== MMT1 (Mitochondrial metal transporter 1) in Saccharomyces cerevisiae ==

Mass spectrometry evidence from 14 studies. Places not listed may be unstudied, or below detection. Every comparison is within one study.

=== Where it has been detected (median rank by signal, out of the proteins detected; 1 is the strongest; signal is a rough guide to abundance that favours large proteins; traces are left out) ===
  cultured cells — rank 2700 of 4200 (10 studies, middle half 2500 to 2900)

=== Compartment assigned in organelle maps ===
  mitochondrion — yeast cells

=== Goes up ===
  Saccharomyces cerevisiae BY4741 rrp6 deletion cells vs Saccharomyces cerevisiae BY4741 wild-type cells; rrp6 deletion vs wild type, both naive: 1.6-fold (n=4)
  whole cells of Saccharomyces cerevisiae strain BY4741; oleate vs glucose as carbon source: 2.1-fold (n=4)

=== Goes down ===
  Saccharomyces cerevisiae chemostat cultures at dilution rate 0.2 per hour; nitrogen limitation (C/N 30) vs carbon limitation: 1.6-fold (n=2)
  Saccharomyces cerevisiae chemostat cultures at dilution rate 0.2 per hour; nitrogen limitation (C/N 50) vs carbon limitation: 1.8-fold (n=2)

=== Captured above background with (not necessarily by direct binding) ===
  streptavidin pull-downs of biotinylated proteins from isolated mitochondria of Saccharomyces cerevisiae; intermembrane space APEX vs no APEX, wild type: quantified only in WT IMS-APEX (n=4)